Title: Rosette leaf metabolites of wild-type Arabidopsis thaliana after 12 days of drought versus watered plants

Three-week-old Arabidopsis plants of a Col-0 line carrying the DR5 auxin reporter either had water withheld for 12 days or stayed well watered. Rosette leaves were then profiled by GC-MS after trimethylsilyl derivatization. Extracts were made per fresh weight, so water loss from drought-stressed leaves tends to concentrate solutes.

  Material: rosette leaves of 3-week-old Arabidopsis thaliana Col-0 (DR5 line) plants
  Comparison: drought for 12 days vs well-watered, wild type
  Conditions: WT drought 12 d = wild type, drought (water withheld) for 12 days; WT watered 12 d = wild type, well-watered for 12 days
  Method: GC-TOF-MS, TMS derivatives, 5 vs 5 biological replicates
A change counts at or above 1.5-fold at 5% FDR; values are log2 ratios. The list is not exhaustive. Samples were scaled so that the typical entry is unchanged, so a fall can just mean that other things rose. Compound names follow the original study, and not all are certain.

Of 82 compounds tested, 19 were higher and 7 lower in “WT drought 12 d” than in “WT watered 12 d”.

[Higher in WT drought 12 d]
metabolite	log2_fold_change	same_direction_in
Raffinose	+4.2	5/5
Isoleucine	+2.4	5/5
Alanine	+2.3	5/5
Fructose	+2.3	5/5
Galactinol	+2.3	5/5
Tryptophan	+1.7	5/5
Glyceric acid	+1.7	5/5
2-Aminoadipic acid	+1.5	5/5
Fumaric acid	+1.4	5/5
Valine	+1.2	5/5
myo-Inositol	+1.2	5/5
Phenylalanine	+1.0	5/5
Histidine	+1.0	5/5
Malic acid	+1.0	5/5
Glucose	+0.8	5/5
Aspartic acid	+0.7	5/5
Proline	+0.7	5/5
Glycine	+0.7	5/5
Threonine	+0.6	5/5

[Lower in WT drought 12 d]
molecule	log2_fold_change	same_direction_in
Mannose	-6.2	5/5
Urea	-5.6	5/5
Dihydrouracil	-3.2	5/5
3-Aminopiperidin-2-one	-2.3	5/5
Arginine	-2.0	5/5
Galactose	-1.6	5/5
2-Oxoglutaric acid	-1.4	5/5

Raffinose rises about eighteen-fold and its precursor galactinol about five-fold, which fits the known build-up of raffinose-family oligosaccharides as osmoprotectants in dehydrating leaves. The branched-chain amino acids isoleucine and valine also go up. Urea, arginine and 3-aminopiperidin-2-one fall sharply; the last compound can form from ornithine during derivatization.